PWP2, Periodic tryptophan protein 2, Saccharomyces cerevisiae

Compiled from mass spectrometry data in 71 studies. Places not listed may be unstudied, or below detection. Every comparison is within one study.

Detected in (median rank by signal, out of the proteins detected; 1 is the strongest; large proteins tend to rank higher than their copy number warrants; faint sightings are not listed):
• cultured cells; #1400 of 3400 (58 studies, middle half 1000 to 1600)

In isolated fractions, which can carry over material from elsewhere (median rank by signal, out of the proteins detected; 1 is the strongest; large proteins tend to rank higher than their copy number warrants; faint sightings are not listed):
• cultured cells, chromatin; #130 of 4300 (2 studies, 110 to 150)
• cultured cells, pellet fraction (high molecular weight complexes); #86 of 830 (1 study)
• cultured cells, crude membranes; #180 of 3500 (1 study)
• cultured cells, ribosomes; #260 of 1900 (1 study)
• cultured cells, nucleus; #410 of 3400 (1 study)
• cultured cells, 24,000 g pellet; #420 of 3400 (1 study)
• cultured cells, 78,000 g pellet; #400 of 2800 (1 study)
• cultured cells, 12,000 g pellet; #590 of 3600 (1 study)
• cultured cells, insoluble fraction; #560 of 3000 (2 studies, 540 to 580)
• cultured cells, ER membranes, Rtn1 immunoisolation; #420 of 1600 (1 study)
• cultured cells, mitochondria; #650 of 3000 (1 study)
• cultured cells, carbonate-washed membranes; #790 of 2900 (1 study)
• cultured cells, 6,000 g pellet; #950 of 4000 (1 study)

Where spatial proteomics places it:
• nucleus; yeast cells

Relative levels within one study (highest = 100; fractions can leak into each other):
• fractions of cultured cells: crude membranes 100, ER membranes, Rtn1 immunoisolation 89, whole 51, carbonate-washed membranes 33
• fractions of cultured cells: 24,000 g pellet 100, 78,000 g pellet 88, 12,000 g pellet 76, 6,000 g pellet 54, down to cytosol 14

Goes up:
• Saccharomyces cerevisiae cells | 2 h recovery vs YPE growth, wild type | 2-fold (n=3)

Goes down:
• wild-type Saccharomyces cerevisiae cells grown in SCD medium | tunicamycin (4 h) vs untreated | 1.9-fold (n=4)
• wild-type Saccharomyces cerevisiae cells grown in SCD medium | tunicamycin (4 h) vs untreated, in rpn4 deletion cells | 1.6-fold (n=4)
• Saccharomyces cerevisiae cells in culture, treated with bortezomib | heat stress 37 °C for 30 min vs 25 °C, both with bortezomib | 1.7-fold (n=3)
• chromatin fraction of alpha-factor G1-arrested Saccharomyces cerevisiae cells | Zeocin vs untreated, in wild-type cells | 2.3-fold (n=3)
• Saccharomyces cerevisiae cells | 42 °C for 60 min vs 25 °C, Hsf1-depleted Msn2/4-deleted cells | 2-fold (n=3)
• Saccharomyces cerevisiae cells | 37 °C for 60 min vs 25 °C, Hsf1-depleted Msn2/4-deleted cells | 1.7-fold (n=3)
• Saccharomyces cerevisiae cells | Hsf1 depletion with Msn2/Msn4 deletion vs wild type, at 42 °C for 60 min | 4.7-fold (n=3)
• Saccharomyces cerevisiae anchor-away strain cells | 42 °C for 30 min vs 25 °C, Hsf1-depleted Msn2/4-deleted cells | 1.7-fold (n=3)
• clarified lysate of Saccharomyces cerevisiae BY4742 cells from log-phase culture | desiccated and rehydrated soluble fraction vs total lysate | 1.7-fold (n=3)
• whole-cell homogenate of Saccharomyces cerevisiae (strain SSY122) cells grown in SCD medium | 8 mM DTT (2 h) vs untreated | 1.5-fold (n=3)
• whole-cell homogenate of Saccharomyces cerevisiae (strain SSY122) cells grown in SCD medium | 2 ug/ml tunicamycin (3 h) vs untreated | 1.6-fold (n=3)
• Saccharomyces cerevisiae cells | ethanol vs glucose as carbon source, wild type | 2.1-fold (n=4)

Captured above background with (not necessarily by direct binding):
• anti-GFP pull-downs from rapamycin-treated Saccharomyces cerevisiae cells | eGFP-Atg8 pull-down (wild-type Ede1) vs untagged control | 19-fold (n=4)
• anti-GFP pull-downs from rapamycin-treated Saccharomyces cerevisiae cells | eGFP-Atg8 pull-down (Ede1 AIM mutant) vs untagged control | 29-fold (n=4)
• Saccharomyces cerevisiae eIF2A-TAP strain with catalytic-dead Xrn1 (D206A), grown in YPGlu medium | eIF2A-TAP pull-down vs total lysate input | 5.3-fold (n=6)
• GFP-trap pull-downs from Saccharomyces cerevisiae W303 cells | Mcm4-GFP pull-down vs untagged control, both untreated | quantified only in Mcm4-GFP, untreated (n=4)
• anti-GFP pull-downs from Saccharomyces cerevisiae cells expressing GFP, induced with galactose for 5 h | GFP-Mrp17 pull-down vs GFP alone | quantified only in GFP-Mrp17 (n=4)
• GFP-Trap pull-downs from baker's yeast cells | Pwp2-GFP pull-down vs GFP alone, both with empty vector | quantified only in Pwp2 ev (n=4)
• GFP-Trap pull-downs from baker's yeast cells | Pwp2-GFP pull-down vs GFP alone, both with b2-DHFR clogger induced | quantified only in Pwp2 clogger (n=4)
• GFP-Trap pull-downs from baker's yeast cells | Utp18-GFP pull-down vs GFP alone, both with empty vector | quantified only in Utp18 ev (n=4)
• GFP-Trap pull-downs from baker's yeast cells | Utp18-GFP pull-down vs GFP alone, both with b2-DHFR clogger induced | quantified only in Utp18 clogger (n=4)

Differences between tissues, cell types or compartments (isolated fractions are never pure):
• high-speed sedimentation fractions of cross-linked lysate of Saccharomyces cerevisiae cells expressing Myc-tagged Tpk3 | pellet vs supernatant fraction, unstressed | 89-fold higher (n=3)
• Saccharomyces cerevisiae cells expressing Rtn1 bait grown in SCD complete medium | Rtn1-isolated ER membranes vs whole cell lysate | 1.5-fold lower (n=3)

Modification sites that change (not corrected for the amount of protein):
• S232 phosphorylation (P25635): Saccharomyces cerevisiae cells grown in SD medium | 8 days of starvation vs exponential growth, both untreated | 3-fold higher (n=3)
• S232 phosphorylation (P25635): Saccharomyces cerevisiae BY4741 cells | starvation vs exponential growth | 2.9-fold lower (n=2)
• S651 phosphorylation (P25635): Saccharomyces cerevisiae cells grown in SD medium | heat shock vs exponential growth, both untreated | 2.4-fold higher (n=3)
• S651 phosphorylation (P25635): Saccharomyces cerevisiae BY4741 cells | starvation vs exponential growth | 1.6-fold lower (n=2)
• S912 phosphorylation (P25635): Saccharomyces cerevisiae cells grown in synthetic dextrose complete medium | rapamycin for 1 h vs untreated, in npr1 deletion cells | 8-fold lower (n=3)
• S912 phosphorylation (P25635): Saccharomyces cerevisiae cells grown in SD medium | 8 days of starvation vs exponential growth, both untreated | quantified only in exponential untreated (n=3)
• S912 phosphorylation (P25635): Saccharomyces cerevisiae BY4741 cells | starvation vs exponential growth | 3.2-fold lower (n=2)
• S913 phosphorylation (P25635): Saccharomyces cerevisiae BY4741 cells | starvation vs exponential growth | 3.1-fold lower (n=2)